Chlorocebus sabaeus CCZ1/INTU/HSP4 first Longin domain-containing protein (A0A0D9RYP5)

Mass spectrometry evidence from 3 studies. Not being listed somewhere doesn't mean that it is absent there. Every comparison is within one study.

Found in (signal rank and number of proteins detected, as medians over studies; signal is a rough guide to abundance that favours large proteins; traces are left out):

* Vero E6 cells (Chlorocebus sabaeus with Severe acute respiratory syndrome coronavirus 2) [#2600 of 5200 (2 studies, 2200 to 3000)]
* Vero E6 cells [#2800 of 6100 (1 study)]
* COS-7 cells [#4800 of 7900 (1 study)]